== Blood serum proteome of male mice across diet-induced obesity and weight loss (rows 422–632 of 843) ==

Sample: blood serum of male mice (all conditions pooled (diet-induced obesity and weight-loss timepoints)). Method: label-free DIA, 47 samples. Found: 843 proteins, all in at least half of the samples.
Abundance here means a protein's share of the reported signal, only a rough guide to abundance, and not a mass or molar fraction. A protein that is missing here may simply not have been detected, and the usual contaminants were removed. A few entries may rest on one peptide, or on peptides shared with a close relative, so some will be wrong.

422. Calm1/Calm2/Calm3 – Calmodulin-1 [P0DP26] [12 ppm, detected in 46 of 47]
423. Lpl – Lipoprotein lipase [P11152] [12 ppm]
424. Nucb1 – Nucleobindin-1 [Q02819] [12 ppm]
425. Calu – Calumenin [O35887] [12 ppm]
426. Txn – Thioredoxin [P10639] [12 ppm, detected in 46 of 47]
427. Ces3a – Carboxylesterase 3A [Q63880] [12 ppm]
428. Akr1b1 – Aldo-keto reductase family 1 member B1 [P45376] [12 ppm]
429. Eno3 – Beta-enolase [P21550] [11 ppm]
430. Guca2b – Guanylate cyclase activator 2B [O09051] [11 ppm, detected in 46 of 47]
431. Rac3/Rac1/Rac2 – Ras-related C3 botulinum toxin substrate 3 [P60764] [11 ppm, detected in 46 of 47]
432. Actc1/Acta1 – Actin, alpha cardiac muscle 1 [P68033] [11 ppm]
433. Col1a2 – Collagen alpha-2(I) chain [Q01149] [11 ppm]
434. Nrp1 – Neuropilin-1 [P97333] [11 ppm]
435. Fam20c – Extracellular serine/threonine protein kinase FAM20C [Q5MJS3] [11 ppm, detected in 46 of 47]
436. Ahcy – Adenosylhomocysteinase [P50247] [11 ppm]
437. Pdia3 – Protein disulfide-isomerase A3 [P27773] [11 ppm]
438. Tgfb1 – Transforming growth factor beta-1 proprotein [P04202] [11 ppm]
439. Cd14 – Monocyte differentiation antigen CD14 [P10810] [11 ppm, detected in 46 of 47]
440. Fah – Fumarylacetoacetase [P35505] [11 ppm]
441. Ache – Acetylcholinesterase [P21836] [11 ppm]
442. Calr – Calreticulin [P14211] [11 ppm, detected in 46 of 47]
443. Pgd – 6-phosphogluconate dehydrogenase, decarboxylating [Q9DCD0] [11 ppm]
444. P01680 – Ig kappa chain V-IV region S107B [11 ppm, detected in 26 of 47]
445. Tpm2 – Tropomyosin beta chain [P58774] [11 ppm]
446. P01803 – Ig heavy chain V region AMPC1 [10 ppm, detected in 40 of 47]
447. Icam2 – Intercellular adhesion molecule 2 [P35330] [10 ppm, detected in 46 of 47]
448. B4galt1 – Beta-1,4-galactosyltransferase 1 [P15535] [10 ppm]
449. F11 – Coagulation factor XI [Q91Y47] [10 ppm]
450. Avp – Vasopressin-neurophysin 2-copeptin [P35455] [10 ppm, detected in 46 of 47]
451. P01667 – Ig kappa chain V-III region PC 6308 [10 ppm, detected in 25 of 47]
452. Actr2 – Actin-related protein 2 [P61161] [10 ppm]
453. Pdgfra – Platelet-derived growth factor receptor alpha [P26618] [10 ppm]
454. Bpifa2 – BPI fold-containing family A member 2 [P07743] [10 ppm, detected in 46 of 47]
455. Cd109 – CD109 antigen [Q8R422] [9.9 ppm, detected in 42 of 47]
456. Xdh – Xanthine dehydrogenase/oxidase [Q00519] [9.9 ppm, detected in 46 of 47]
457. Gnmt – Glycine N-methyltransferase [Q9QXF8] [9.9 ppm, detected in 44 of 47]
458. Fgg – Fibrinogen gamma chain [Q8VCM7] [9.8 ppm]
459. Ptprg – Receptor-type tyrosine-protein phosphatase gamma [Q05909] [9.5 ppm]
460. Angptl3 – Angiopoietin-related protein 3 [Q9R182] [9.5 ppm]
461. Cgref1 – Cell growth regulator with EF hand domain protein 1 [Q8R1U2] [9.5 ppm]
462. Gnptg – N-acetylglucosamine-1-phosphotransferase subunit gamma [Q6S5C2] [9.5 ppm, detected in 46 of 47]
463. Tnc – Tenascin [Q80YX1] [9.4 ppm]
464. Fuca1 – Tissue alpha-L-fucosidase [Q99LJ1] [9.4 ppm]
465. Esd – S-formylglutathione hydrolase [Q9R0P3] [9.4 ppm, detected in 46 of 47]
466. Efemp2 – EGF-containing fibulin-like extracellular matrix protein 2 [Q9WVJ9] [9.3 ppm]
467. Ccnb3 – G2/mitotic-specific cyclin-B3 [Q810T2] [9.2 ppm, detected in 46 of 47]
468. Lap3 – Cytosol aminopeptidase [Q9CPY7] [9.2 ppm]
469. Pcdh12 – Protocadherin-12 [O55134] [9.1 ppm]
470. Notch3 – Neurogenic locus notch homolog protein 3 [Q61982] [8.9 ppm]
471. P01748 – Ig heavy chain V region 23 [8.9 ppm, detected in 43 of 47]
472. Mstn – Growth/differentiation factor 8 [O08689] [8.9 ppm]
473. Hint1 – Adenosine 5'-monophosphoramidase HINT1 [P70349] [8.9 ppm]
474. Comp – Cartilage oligomeric matrix protein [Q9R0G6] [8.9 ppm]
475. Bpgm – Bisphosphoglycerate mutase [P15327] [8.9 ppm]
476. Selp – P-selectin [Q01102] [8.8 ppm, detected in 46 of 47]
477. Psma7 – Proteasome subunit alpha type-7 [Q9Z2U0] [8.8 ppm, detected in 46 of 47]
478. Egfbp2/Klk1b26 – Epidermal growth factor-binding protein type B [P36368] [8.7 ppm, detected in 27 of 47]
479. Cd93 – Complement component C1q receptor [O89103] [8.7 ppm]
480. Tubb1 – Tubulin beta-1 chain [A2AQ07] [8.6 ppm, detected in 45 of 47]
481. Col12a1 – Collagen alpha-1(XII) chain [Q60847] [8.6 ppm, detected in 46 of 47]
482. Plod1 – Procollagen-lysine,2-oxoglutarate 5-dioxygenase 1 [Q9R0E2] [8.6 ppm]
483. Fbp1 – Fructose-1,6-bisphosphatase 1 [Q9QXD6] [8.5 ppm]
484. Mmp19 – Matrix metalloproteinase-19 [Q9JHI0] [8.5 ppm, detected in 46 of 47]
485. P01725 – Ig lambda-1 chain V region S178 [8.5 ppm, detected in 41 of 47]
486. Psmb1 – Proteasome subunit beta type-1 [O09061] [8.5 ppm, detected in 44 of 47]
487. Marcks – Myristoylated alanine-rich C-kinase substrate [P26645] [8.4 ppm, detected in 46 of 47]
488. Ghr – Growth hormone receptor [P16882] [8.3 ppm]
489. Acox2 – Peroxisomal acyl-coenzyme A oxidase 2 [Q9QXD1] [8.3 ppm, detected in 31 of 47]
490. Taldo1 – Transaldolase [Q93092] [8.3 ppm]
491. Sftpb – Pulmonary surfactant-associated protein B [P50405] [8.3 ppm, detected in 39 of 47]
492. Trim67 – Tripartite motif-containing protein 67 [Q505D9] [8.2 ppm, detected in 41 of 47]
493. Atox1 – Copper transport protein ATOX1 [O08997] [8.2 ppm, detected in 45 of 47]
494. Dsg2 – Desmoglein-2 [O55111] [8.2 ppm]
495. Fbln5 – Fibulin-5 [Q9WVH9] [8.1 ppm]
496. Lrrn4 – Leucine-rich repeat neuronal protein 4 [P59383] [8.1 ppm]
497. Psmb3 – Proteasome subunit beta type-3 [Q9R1P1] [8.1 ppm, detected in 44 of 47]
498. Nme1 – Nucleoside diphosphate kinase A [P15532] [8.1 ppm]
499. Tfrc – Transferrin receptor protein 1 [Q62351] [8 ppm, detected in 46 of 47]
500. Ywhag – 14-3-3 protein gamma [P61982] [8 ppm]
501. Fh – Fumarate hydratase, mitochondrial [P97807] [8 ppm]
502. Bpnt2 – Golgi-resident adenosine 3',5'-bisphosphate 3'-phosphatase [Q80V26] [8 ppm, detected in 45 of 47]
503. Aspn – Asporin [Q99MQ4] [7.9 ppm, detected in 46 of 47]
504. Gsta3 – Glutathione S-transferase A3 [P30115] [7.9 ppm, detected in 36 of 47]
505. Ranbp1 – Ran-specific GTPase-activating protein [P34022] [7.8 ppm, detected in 42 of 47]
506. Btnl10 – Butyrophilin-like protein 10 [Q9JK39] [7.8 ppm, detected in 46 of 47]
507. Aldh1a7 – Aldehyde dehydrogenase, cytosolic 1 [O35945] [7.8 ppm]
508. Arpc4 – Actin-related protein 2/3 complex subunit 4 [P59999] [7.8 ppm, detected in 42 of 47]
509. Reln – Reelin [Q60841] [7.7 ppm]
510. Serpine2 – Glia-derived nexin [Q07235] [7.7 ppm]
511. Serpinb1a – Leukocyte elastase inhibitor A [Q9D154] [7.7 ppm, detected in 46 of 47]
512. Cfl1 – Cofilin-1 [P18760] [7.7 ppm, detected in 46 of 47]
513. Fgl2 – Fibroleukin [P12804] [7.6 ppm, detected in 43 of 47]
514. Itm2b – Integral membrane protein 2B [O89051] [7.6 ppm]
515. Ephx2 – Bifunctional epoxide hydrolase 2 [P34914] [7.6 ppm, detected in 45 of 47]
516. Eef2 – Elongation factor 2 [P58252] [7.6 ppm]
517. Ywhae – 14-3-3 protein epsilon [P62259] [7.6 ppm, detected in 46 of 47]
518. Hbb-y – Hemoglobin subunit epsilon-Y2 [P02104] [7.6 ppm, detected in 46 of 47]
519. Lrp1 – Prolow-density lipoprotein receptor-related protein 1 [Q91ZX7] [7.5 ppm]
520. Mup2 – Major urinary protein 2 [P11589] [7.5 ppm, detected in 43 of 47]
521. Ces2c – Acylcarnitine hydrolase [Q91WG0] [7.5 ppm, detected in 46 of 47]
522. Man2b2 – Epididymis-specific alpha-mannosidase [O54782] [7.5 ppm]
523. Mthfd1 – C-1-tetrahydrofolate synthase, cytoplasmic [Q922D8] [7.3 ppm]
524. Pkd1l2 – Polycystin-1-like protein 2 [Q7TN88] [7.3 ppm, detected in 46 of 47]
525. Fstl1 – Follistatin-related protein 1 [Q62356] [7.3 ppm, detected in 46 of 47]
526. Hells – Lymphocyte-specific helicase [Q60848] [7.3 ppm, detected in 36 of 47]
527. B3GNT2 – N-acetyllactosaminide beta-1,3-N-acetylglucosaminyltransferase 2 [Q9Z222] [7.3 ppm, detected in 39 of 47]
528. Ywhaq – 14-3-3 protein theta [P68254] [7.3 ppm, detected in 45 of 47]
529. Lgals3bp – Galectin-3-binding protein [Q07797] [7.2 ppm, detected in 46 of 47]
530. Sele – E-selectin [Q00690] [7.2 ppm, detected in 46 of 47]
531. Speg – Striated muscle-specific serine/threonine-protein kinase [Q62407] [7.1 ppm, detected in 43 of 47]
532. Hyou1 – Hypoxia up-regulated protein 1 [Q9JKR6] [7.1 ppm]
533. Il2rg – Cytokine receptor common subunit gamma [P34902] [7.1 ppm]
534. Dhx36 – ATP-dependent DNA/RNA helicase DHX36 [Q8VHK9] [7.1 ppm, detected in 46 of 47]
535. Klk1 – Kallikrein-1 [P15947] [7.1 ppm, detected in 43 of 47]
536. Col18a1 – Collagen alpha-1(XVIII) chain [P39061] [7.1 ppm, detected in 46 of 47]
537. Vasn – Vasorin [Q9CZT5] [7.1 ppm]
538. Got1 – Aspartate aminotransferase, cytoplasmic [P05201] [7.1 ppm, detected in 45 of 47]
539. Rarres2 – Retinoic acid receptor responder protein 2 [Q9DD06] [7.1 ppm]
540. P01643 – Ig kappa chain V-V region MOPC 173 [7.1 ppm, detected in 42 of 47]
541. Fgb – Fibrinogen beta chain [Q8K0E8] [7 ppm, detected in 46 of 47]
542. Ltbp1 – Latent-transforming growth factor beta-binding protein 1 [Q8CG19] [7 ppm]
543. Msln – Mesothelin [Q61468] [7 ppm, detected in 46 of 47]
544. Arhgdib – Rho GDP-dissociation inhibitor 2 [Q61599] [7 ppm, detected in 46 of 47]
545. Gdi2 – Rab GDP dissociation inhibitor beta [Q61598] [7 ppm]
546. Eef1a2 – Elongation factor 1-alpha 2 [P62631] [7 ppm, detected in 43 of 47]
547. Psme1 – Proteasome activator complex subunit 1 [P97371] [7 ppm]
548. Igh-VJ558 – Ig heavy chain V region 108A [P01758] [7 ppm, detected in 42 of 47]
549. Chil3 – Chitinase-like protein 3 [O35744] [6.9 ppm]
550. Gsto1 – Glutathione S-transferase omega-1 [O09131] [6.8 ppm]
551. Ganab – Neutral alpha-glucosidase AB [Q8BHN3] [6.8 ppm]
552. Ca3 – Carbonic anhydrase 3 [P16015] [6.8 ppm, detected in 45 of 47]
553. A2m – Alpha-2-macroglobulin-P [Q6GQT1] [6.8 ppm]
554. Cela3b – Chymotrypsin-like elastase family member 3B [Q9CQ52] [6.8 ppm]
555. Reg3b – Regenerating islet-derived protein 3-beta [P35230] [6.7 ppm, detected in 45 of 47]
556. L1cam – Neural cell adhesion molecule L1 [P11627] [6.7 ppm]
557. Cnn1/Cnn3 – Calponin-1 [Q08091] [6.7 ppm, detected in 43 of 47]
558. Gltpd2 – Glycolipid transfer protein domain-containing protein 2 [Q8K0R6] [6.7 ppm, detected in 25 of 47]
559. Zc3h13 – Zinc finger CCCH domain-containing protein 13 [E9Q784] [6.6 ppm, detected in 41 of 47]
560. Pla1a – Phospholipase A1 member A [Q8VI78] [6.6 ppm, detected in 46 of 47]
561. Aldh9a1 – 4-trimethylaminobutyraldehyde dehydrogenase [Q9JLJ2] [6.5 ppm]
562. Lipg – Endothelial lipase [Q9WVG5] [6.5 ppm, detected in 36 of 47]
563. Atic – Bifunctional purine biosynthesis protein ATIC [Q9CWJ9] [6.4 ppm]
564. Col11a2 – Collagen alpha-2(XI) chain [Q64739] [6.4 ppm, detected in 45 of 47]
565. Capns1 – Calpain small subunit 1 [O88456] [6.4 ppm, detected in 46 of 47]
566. Actr3 – Actin-related protein 3 [Q99JY9] [6.3 ppm, detected in 46 of 47]
567. Prap1 – Proline-rich acidic protein 1 [Q80XD8] [6.3 ppm, detected in 46 of 47]
568. Creg1 – Protein CREG1 [O88668] [6.3 ppm]
569. Golm1 – Golgi membrane protein 1 [Q91XA2] [6.3 ppm]
570. Pgp – Glycerol-3-phosphate phosphatase [Q8CHP8] [6.2 ppm, detected in 45 of 47]
571. Gemin5 – Gem-associated protein 5 [Q8BX17] [6.2 ppm, detected in 46 of 47]
572. Csf1 – Macrophage colony-stimulating factor 1 [P07141] [6.2 ppm]
573. Adamtsl2 – ADAMTS-like protein 2 [Q7TSK7] [6.1 ppm]
574. Creb3l3 – Cyclic AMP-responsive element-binding protein 3-like protein 3 [Q91XE9] [6.1 ppm, detected in 30 of 47]
575. Serpina3c – Serine protease inhibitor A3C [P29621] [6.1 ppm, detected in 46 of 47]
576. Colec10 – Collectin-10 [Q8CF98] [6.1 ppm]
577. Fasn – Fatty acid synthase [P19096] [6 ppm]
578. Dag1 – Dystroglycan 1 [Q62165] [6 ppm]
579. P4hb – Protein disulfide-isomerase [P09103] [6 ppm]
580. Hyal1 – Hyaluronidase-1 [Q91ZJ9] [5.9 ppm, detected in 45 of 47]
581. Isoc1 – Isochorismatase domain-containing protein 1 [Q91V64] [5.9 ppm, detected in 44 of 47]
582. Snca – Alpha-synuclein [O55042] [5.9 ppm]
583. Rnase4 – Ribonuclease 4 [Q9JJH1] [5.9 ppm]
584. Gnpda1/Gnpda2 – Glucosamine-6-phosphate deaminase 1 [O88958] [5.8 ppm, detected in 46 of 47]
585. Hexb – Beta-hexosaminidase subunit beta [P20060] [5.8 ppm, detected in 46 of 47]
586. Pecam1 – Platelet endothelial cell adhesion molecule [Q08481] [5.8 ppm, detected in 46 of 47]
587. Lta4h – Leukotriene A-4 hydrolase [P24527] [5.8 ppm, detected in 46 of 47]
588. Loxl1 – Lysyl oxidase homolog 1 [P97873] [5.7 ppm]
589. Psma4 – Proteasome subunit alpha type-4 [Q9R1P0] [5.7 ppm, detected in 42 of 47]
590. Dpep1 – Dipeptidase 1 [P31428] [5.7 ppm, detected in 46 of 47]
591. Psma3 – Proteasome subunit alpha type-3 [O70435] [5.7 ppm, detected in 46 of 47]
592. B4galnt1 – Beta-1,4 N-acetylgalactosaminyltransferase 1 [Q09200] [5.7 ppm]
593. Commd10 – COMM domain-containing protein 10 [Q8JZY2] [5.7 ppm, detected in 36 of 47]
594. Apoa5 – Apolipoprotein A-V [Q8C7G5] [5.6 ppm]
595. Cotl1 – Coactosin-like protein [Q9CQI6] [5.6 ppm, detected in 44 of 47]
596. Itgb1 – Integrin beta-1 [P09055] [5.6 ppm]
597. Cd9 – CD9 antigen [P40240] [5.6 ppm, detected in 46 of 47]
598. Bgn – Biglycan [P28653] [5.5 ppm, detected in 44 of 47]
599. Pkhd1l1 – Fibrocystin-L [Q80ZA4] [5.5 ppm]
600. Hpse – Heparanase [Q6YGZ1] [5.5 ppm, detected in 46 of 47]
601. Tuba4a – Tubulin alpha-4A chain [P68368] [5.5 ppm, detected in 46 of 47]
602. Gstz1 – Maleylacetoacetate isomerase [Q9WVL0] [5.4 ppm, detected in 45 of 47]
603. Gda – Guanine deaminase [Q9R111] [5.4 ppm, detected in 46 of 47]
604. Cntnap4 – Contactin-associated protein-like 4 [Q99P47] [5.4 ppm, detected in 32 of 47]
605. Lgals1 – Galectin-1 [P16045] [5.4 ppm]
606. Dstn – Destrin [Q9R0P5] [5.3 ppm, detected in 46 of 47]
607. Hexa – Beta-hexosaminidase subunit alpha [P29416] [5.2 ppm, detected in 46 of 47]
608. Dmkn – Dermokine [Q6P253] [5.2 ppm, detected in 45 of 47]
609. Dpt – Dermatopontin [Q9QZZ6] [5.2 ppm, detected in 43 of 47]
610. Nptn – Neuroplastin [P97300] [5.2 ppm, detected in 46 of 47]
611. P01881 – Ig delta chain C region secreted form [5.2 ppm, detected in 40 of 47]
612. Myh3 – Myosin-3 [P13541] [5.1 ppm, detected in 38 of 47]
613. Prdx5 – Peroxiredoxin-5, mitochondrial [P99029] [5.1 ppm]
614. Obp1a – Odorant-binding protein 1a [Q9D3H2] [5.1 ppm, detected in 43 of 47]
615. Aco2 – Aconitate hydratase, mitochondrial [Q99KI0] [5.1 ppm, detected in 46 of 47]
616. Met – Hepatocyte growth factor receptor [P16056] [5.1 ppm]
617. Osmr – Oncostatin-M-specific receptor subunit beta [O70458] [5 ppm, detected in 46 of 47]
618. Tsku – Tsukushi [Q8CBR6] [5 ppm, detected in 44 of 47]
619. Gpd1 – Glycerol-3-phosphate dehydrogenase [NAD(+)], cytoplasmic [P13707] [5 ppm, detected in 46 of 47]
620. Heg1 – Protein HEG homolog 1 [E9Q7X6] [4.9 ppm]
621. Psmb6 – Proteasome subunit beta type-6 [Q60692] [4.8 ppm, detected in 45 of 47]
622. P01798 – Ig heavy chain V-III region E109 [4.8 ppm, detected in 28 of 47]
623. Qpct – Glutaminyl-peptide cyclotransferase [Q9CYK2] [4.8 ppm, detected in 46 of 47]
624. Man2a1 – Alpha-mannosidase 2 [P27046] [4.7 ppm]
625. Dsp – Desmoplakin [E9Q557] [4.7 ppm]
626. Vcp – Transitional endoplasmic reticulum ATPase [Q01853] [4.6 ppm]
627. Fermt3 – Fermitin family homolog 3 [Q8K1B8] [4.6 ppm]
628. Ctsc – Dipeptidyl peptidase 1 [P97821] [4.6 ppm]
629. Cycs – Cytochrome c, somatic [P62897] [4.6 ppm, detected in 46 of 47]
630. Ifi30 – Gamma-interferon-inducible lysosomal thiol reductase [Q9ESY9] [4.6 ppm, detected in 41 of 47]
631. Cd55 – Complement decay-accelerating factor, GPI-anchored [Q61475] [4.6 ppm, detected in 46 of 47]
632. App – Amyloid-beta precursor protein [P12023] [4.6 ppm, detected in 46 of 47]